Dhx38 (Pre-mRNA-splicing factor ATP-dependent RNA helicase PRP16) in Mus musculus

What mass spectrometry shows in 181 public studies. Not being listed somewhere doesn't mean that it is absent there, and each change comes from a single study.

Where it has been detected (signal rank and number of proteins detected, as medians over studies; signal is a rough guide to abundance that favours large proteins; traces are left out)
- ML-1 cells: no. 750 of 7000 (1 study)
- retinal progenitor cells: no. 790 of 4700 (1 study)
- Th17 cells: no. 940 of 6000 (1 study)
- B cells: no. 1100 of 6800 (2 studies, 750 to 1500)
- activated B cells: no. 1400 of 7800 (2 studies)
- Th2 cells: no. 1400 of 7200 (2 studies, 1200 to 1600)
- induced regulatory T cells: no. 1000 of 3800 (1 study)
- NSC-34 cells: no. 1400 of 6300 (1 study)
- primary myoblasts: no. 1400 of 6000 (1 study)
- blood progenitor cells: no. 1600 of 8300 (1 study)
- lymph node T cells: no. 1500 of 7000 (1 study)
- fibroblasts: no. 1600 of 6400 (2 studies, 830 to 2400)
- spleen B cells: no. 1600 of 5900 (2 studies, 1500 to 1700)
- embryonic fibroblasts: no. 1700 of 6500 (9 studies, middle half 1400 to 2700)
- naive CD8+ T cells: no. 1500 of 4700 (2 studies, 1200 to 1800)
- AML cells: no. 1600 of 5600 (1 study)
- cytotoxic T cells: no. 1800 of 6600 (5 studies, 1800 to 2000)
- glomeruli: no. 2200 of 9700 (1 study)
- bone marrow neutrophils: no. 1500 of 4200 (1 study)
- LLC cells: no. 1600 of 5500 (1 study)
- podocytes: no. 2000 of 7400 (1 study)
- CD8+ T cells: no. 1900 of 6600 (8 studies, middle half 1600 to 2500)
- lung neutrophils: no. 1600 of 4200 (1 study)
- Ba/F3 cells: no. 1800 of 5300 (2 studies, 1700 to 2000)
- bone marrow monocytes: no. 1600 of 4100 (1 study)
- N9 microglia: no. 2000 of 6300 (1 study)
- LM3 cells: no. 2000 of 5800 (1 study)
- embryo: no. 2000 of 5700 (1 study)
- spermatogonia: no. 1800 of 4600 (1 study)
- KP-1 cells: no. 1600 of 3600 (1 study)
- B16 cells: no. 2100 of 5600 (1 study)
- testis: no. 2300 of 6600 (4 studies, 1400 to 3100)
- lineage-negative bone marrow cells: no. 1800 of 4000 (1 study)
- head: no. 2200 of 5800 (1 study)
- embryonic stem cells: no. 2000 of 4900 (14 studies, middle half 1600 to 2500)
- liver endothelial cells: no. 1900 of 4100 (1 study)
- CD4+ T cells: no. 2500 of 7100 (6 studies, 920 to 3300)
- mIMCD-3 cells: no. 2000 of 4700 (1 study)
- anterior presomitic mesoderm: no. 2600 of 7500 (1 study)
- posterior presomitic mesoderm: no. 2600 of 7400 (1 study)
- somites: no. 2600 of 7500 (1 study)
- cortical neurons: no. 2500 of 7000 (2 studies, 2400 to 2700)
- MH22a cells: no. 2500 of 6300 (1 study)
- CGR8 cells: no. 2400 of 6000 (1 study)
- bone marrow-derived macrophages: no. 2500 of 6200 (3 studies, 2100 to 4000)
- BV-2 cells: no. 2700 of 7100 (2 studies, 1700 to 3700)
- preCFU-E bone marrow progenitors: no. 2100 of 4400 (1 study)
- IMG microglial cells: no. 2800 of 7700 (2 studies, 2700 to 2900)
- kidney medullary cells: no. 2100 of 4200 (1 study)
- cancer-associated fibroblasts: no. 2400 of 5500 (1 study)
- KPK cells: no. 2000 of 3700 (1 study)
- kidney glomerulus: no. 3100 of 8800 (1 study)
- T cells: no. 2400 of 5100 (2 studies, 2100 to 2600)
- pluripotent stem cells: no. 2800 of 7000 (1 study)
- ileum: no. 2600 of 6100 (1 study)
- gastruloids: no. 2400 of 5000 (1 study)
- MIN6 cells: no. 3100 of 8300 (1 study)
- synovial fluid cells: no. 1900 of 3100 (1 study)
- preMegE bone marrow progenitors: no. 2200 of 4200 (1 study)
- embryonic cerebral cortex: no. 2700 of 6200 (2 studies, 2300 to 3200)
- bone marrow: no. 3100 of 7600 (2 studies, 2900 to 3300)
- iKras PDAC cells: no. 2600 of 5100 (1 study)
- cortical astrocytes: no. 2900 of 6500 (1 study)
- pre-B cells: no. 2000 of 3100 (1 study)
- pancreas: no. 3200 of 7900 (1 study)
- naive CD4+ T cells: no. 2100 of 3100 (1 study)
- Pfa1 cells: no. 2400 of 4100 (1 study)
- Hoxb8-derived neutrophils: no. 2300 of 3900 (1 study)
- forebrain: no. 3300 of 7600 (1 study)
- thymus: no. 3400 of 8000 (1 study)
- spinal cord stem cell cultures: no. 2700 of 4900 (1 study)
- bEnd.3 cells: no. 2900 of 5600 (1 study)
- distal colon: no. 3000 of 6000 (1 study)
- blood myeloid cells: no. 3100 of 6000 (1 study)
- hepatoma cells: no. 3700 of 8600 (1 study)
- glomerulus: no. 3400 of 7400 (2 studies)
- preosteoclasts: no. 3000 of 5600 (1 study)
- glomerular endothelial cells: no. 2500 of 4000 (1 study)
- proximal colon: no. 3100 of 5900 (1 study)
- small intestine: no. 2900 of 5200 (1 study)
- liver sinusoidal endothelial cells: no. 3300 of 6500 (1 study)
- microglia: no. 3300 of 6300 (3 studies, 2600 to 3700)
- mast cells: no. 3400 of 6600 (1 study)
- peritoneal mast cells: no. 2800 of 4700 (1 study)
- spleen: no. 3500 of 7000 (6 studies, 1200 to 4600)
- kidney: no. 3700 of 7500 (4 studies, 3100 to 5600)
- brain endothelial cells: no. 3600 of 7200 (1 study)
- bone marrow inflammatory monocytes: no. 3500 of 6700 (1 study)
- marginal zone B cells: no. 3000 of 4900 (1 study)
- splenic marginal zone B cells: no. 3000 of 4900 (1 study)
- colon: no. 3700 of 7500 (1 study)
- heart: no. 3300 of 5900 (3 studies, 3200 to 4500)
- spinal cord neural stem cells: no. 3200 of 5400 (1 study)
- hematopoietic progenitor cells: no. 3600 of 6600 (1 study)
- neocortex: no. 3200 of 5100 (1 study)
- lung fibroblasts: no. 3800 of 7100 (1 study)
- hepatocytes: no. 4000 of 7700 (2 studies, 2900 to 5100)
- peritoneal exudate cells: no. 3200 of 4700 (1 study)
- liver: no. 3800 of 6500 (15 studies, middle half 3100 to 3800)
- Hoxb8 progenitor cells: no. 3200 of 4800 (1 study)
- pelvis: no. 3800 of 6100 (1 study)
- lung: no. 4100 of 7000 (7 studies, 2300 to 5400)
- cerebellum: no. 4100 of 6700 (2 studies, 3700 to 4500)
- pancreatic islets: no. 4200 of 7000 (2 studies, 3800 to 4700)
- cardiomyocytes: no. 3800 of 5500 (1 study)
- forearm bone: no. 4100 of 6400 (1 study)
- neural progenitor cells: no. 4100 of 6300 (1 study)
- femur: no. 4100 of 6200 (1 study)
- peritoneal macrophages: no. 4200 of 6800 (1 study)
- primary neurons: no. 4900 of 9200 (1 study)
- large intestine: no. 4400 of 7300 (1 study)
- splenic red pulp macrophages: no. 4200 of 6400 (1 study)
- cultured microglia: no. 4400 of 7000 (1 study)
- brain: no. 4500 of 7100 (4 studies, 3800 to 4800)
- hippocampus: no. 4400 of 6500 (3 studies, 1800 to 4600)
- hippocampal neurons: no. 4900 of 8000 (1 study)
- C2C12 cells: no. 4700 of 7200 (1 study)
- thoracic aorta: no. 5000 of 7900 (1 study)
- stomach: no. 5000 of 7700 (2 studies, 4200 to 5900)
- pancreatic cancer cells: no. 4900 of 7100 (1 study)
- cerebral cortex: no. 5600 of 8600 (1 study)
- intestine: no. 5400 of 8000 (1 study)

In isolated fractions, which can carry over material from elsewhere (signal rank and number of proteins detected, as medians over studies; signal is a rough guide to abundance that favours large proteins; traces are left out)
- epiblast stem cells, chromatin: no. 520 of 4000 (1 study)
- early differentiated embryonic stem cells, chromatin: no. 650 of 4200 (1 study)
- embryonic stem cells, chromatin: no. 830 of 3500 (5 studies, 430 to 1200)
- C2C12 cells, nucleus: no. 1500 of 5800 (1 study)
- stem cells, chromatin: no. 1400 of 4600 (1 study)
- embryonic stem cells, nucleus: no. 1500 of 5400 (2 studies, 1200 to 1800)
- brain endothelial cells, extracellular vesicles: no. 1500 of 4900 (1 study)

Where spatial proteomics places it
- nucleus, including nuclear pore complex: cortical neurons
- nuclear pore complex/nuclear: primary neurons

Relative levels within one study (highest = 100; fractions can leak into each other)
- microglia 100, BV-2 cells 50, cultured microglia 29

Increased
- Klhl13 and Dusp9 heterozygous deletion vs XX wild type, in female 1.8 XX mouse embryonic stem cells: 1.7× (n=6)
- epiblast-like cells (48 h differentiation) vs naive embryonic stem cells, both wild type, in epiblast-like cells differentiated for 48 h from mouse J1 embryonic stem cells vs naive mouse J1 embryonic stem cells cultured in 2i/LIF: 1.6× (n=3)
- day 4 neutrophils vs day 0 progenitors, control cells, in neutrophils differentiated from mouse Hoxb8 cells for 4 days vs mouse Hoxb8 cell-derived progenitors, before differentiation: 1.9× (n=3)
- wild-type Citrobacter rodentium infection vs uninfected, in intestinal epithelial cells isolated from the colon of mice: 1.4× (n=2)
- Ndufs4 knockout vs non-targeting control, in allograft tumors of mouse melanoma cells grown in C57BL/6 mice: 1.5× (n=4)
- 8F mini-oocytes (day 21) vs in vivo fully grown oocytes, in oocyte-like cells (mini-oocytes) induced in culture from mouse embryonic stem cells vs fully grown oocytes collected from ovaries of mice: 1.9× (n=3)

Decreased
- 4 weeks vs 1 week of age, in kidney of C57BL/6J mice: 1.6× (n=10)
- IgE, IL-4 and IL-33 vs untreated, in cultured primary mouse mast cells: 1.8× (n=4)

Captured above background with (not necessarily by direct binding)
- HA-IKZF1 wild-type pull-down vs control cells pull-down, in anti-HA pull-downs from mouse B3 pre-B cells: 16× (n=3)
- PROX1 pull-down vs control IgG, in anti-PROX1 and control IgG chromatin pull-downs from crosslinked nuclear extracts of liver of adult C57BL/6N mice: quantified only in PROX1 (n=4)
- anti-ARGLU1 pull-down vs IgG, both vehicle-treated, in RIME antibody pull-downs from mouse Neuro-2a cells: quantified only in ARGLU1 vehicle (n=2)

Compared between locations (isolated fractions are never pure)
- cerebellum vs frontal cortex, in Mus musculus: 1.5× higher (n=8)
- podocytes vs endothelial cells, in Mus musculus: 1.6× lower (n=5)

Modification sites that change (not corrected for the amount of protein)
- S1195 phosphorylation (Q80X98): HBSS starvation (1 h) vs fed DMEM, in ULK1-re-expressing cells, in ULK1/ULK2 double knockout mouse embryonic fibroblasts: 1.8× lower (n=5)
- S287 phosphorylation (Q80X98): 32 °C vs 37 °C, both in 350 mOsm/l medium, in quiescent primary lung fibroblasts from mice, grown to confluence in culture: 1.6× lower (n=2)